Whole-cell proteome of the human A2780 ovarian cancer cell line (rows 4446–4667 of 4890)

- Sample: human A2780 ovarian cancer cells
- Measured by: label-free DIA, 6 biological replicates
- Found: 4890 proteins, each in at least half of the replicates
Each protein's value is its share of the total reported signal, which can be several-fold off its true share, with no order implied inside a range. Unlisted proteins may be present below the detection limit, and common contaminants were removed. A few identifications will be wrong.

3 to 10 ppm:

- ABL2
- ABRACL
- ACSL1
- ACTR5
- ADGRE5
- AGAP3
- AKAP1
- APAF1
- APLP2
- ARRB1
- ARSA
- ASAP1
- ASF1A
- ATAT1
- ATG13
- ATRX
- AURKB
- BAD
- BET1
- BLTP3A
- BMP2K
- BRAP
- BRD7
- CAMK2D
- CC2D1B
- CCDC86
- CCNB1
- CCNL1
- CD99L2
- CDCA5
- CDCA8
- CEBPD
- CEP41
- CEP44
- CETN2
- CHD7
- CHEK1
- CHMP6
- CHTF18
- CIZ1
- CKS2
- CLASRP
- CNOT11
- COMMD1
- COMMD9
- COMT
- CRY1
- CTSC
- CTU1
- CUX1
- CWC22
- CYTH3
- DAGLB
- DAXX
- DHTKD1
- DHX34
- DHX40
- DNAH8
- DNAJC21
- DNM1
- DTWD2
- DUS2
- EHBP1L1
- EHD3
- EPB41L5
- ESS2
- EXOC3
- EYA4
- F11R
- FAM118B
- FILIP1L
- FKBP15
- GAN
- GATD1
- GFER
- GGA1
- GGA3
- GID8
- GOLPH3L
- GPRIN3
- GPSM1
- GRPEL2
- GTF2H3
- GUF1
- HAUS2
- HDAC6
- HDAC8
- HEATR5B
- HEATR6
- HEBP2
- HOXC6
- ID4
- IFRD1
- IKBKB
- INTS5
- IRF9
- ITM2B
- ITSN2
- KAT7
- KIF13B
- KIF3A
- KIFC1
- KMT2A
- LONP2
- LRRC1
- MALSU1
- MAP3K9
- MAP4K4
- MBD1
- MED21
- MFF
- MICU2
- MOSPD2
- MPHOSPH8
- MT-ND4
- MTG1
- MTRR
- MXRA7
- NAA40
- NAB1
- NABP2
- NCOR1
- NDUFB7
- NF2
- NFATC4
- NFIC
- NMNAT1
- NMT2
- NRDE2
- OSBPL1A
- OSBPL6
- OXR1
- PALM
- PBX1
- PHF3
- PINX1
- PLEKHO2
- POLR3E
- POM121C
- PPFIA4/PPFIA1
- PPP1R1C
- PRAME
- PRR36
- PTPN13
- PTPN9
- PXN
- RAB22A
- RAB8B
- RAD51AP1
- RAP2B
- RASA2
- RASAL2
- RBMX2
- RCN3
- RFX1
- RGL2
- RGS10
- RHPN2
- RIOK1
- RIOK2
- RNF220
- RNF7
- ROBO1
- RPAP1
- RPP40
- RTF2
- S100A1
- SCAF1
- SCO2
- SDCBP
- SEC14L1
- SEC61G
- SEMA6A
- SLC15A4
- SLC39A14
- SLC39A6
- SLC4A7
- SLC5A3
- SLC5A6
- SLMAP
- SLU7
- SMARCAL1
- SPAST
- SSBP3
- SUFU
- SURF1
- SYNE2
- TAF4
- TAF8
- TBC1D10A
- TBC1D10B
- TBPL1
- TCF20
- TERF2
- TEX2
- THOC7
- TMA7
- TMEM147
- TMEM223
- TMEM63A
- TNRC6B
- TOM1
- TRAPPC11
- TRIM11
- TRIM26
- TRIT1
- TRMT61B
- TTC28
- UBE2E2
- UGGT2
- UHRF2
- VCPIP1
- VPS33B
- VPS50
- WDR41
- ZBTB21
- ZBTB8OS
- ZNF318
- ZNF512B
- ZNF532
- ZNF787
- ZZEF1